== Rhodotorula toruloides RHTO_01389 Lipase, class 3 [M7WMM0] ==

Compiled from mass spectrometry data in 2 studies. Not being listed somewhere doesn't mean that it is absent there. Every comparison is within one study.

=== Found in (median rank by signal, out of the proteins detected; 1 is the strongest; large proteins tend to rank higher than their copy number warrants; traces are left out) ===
- cultured cells: rank 1300 of 2800 (1 study)

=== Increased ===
- 120 h stationary phase vs 48 h exponential phase, in Rhodotorula toruloides cells grown on xylose in batch bioreactors: 3.9-fold (n=3)
- 168 h late stationary phase vs 48 h exponential phase, in Rhodotorula toruloides cells grown on xylose in batch bioreactors: 6-fold (n=3)

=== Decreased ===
- xylose vs glucose as sole carbon source, in Rhodotorula toruloides CBS 14 cells grown in batch bioreactor cultures under nitrogen limitation: 2.4-fold (n=3)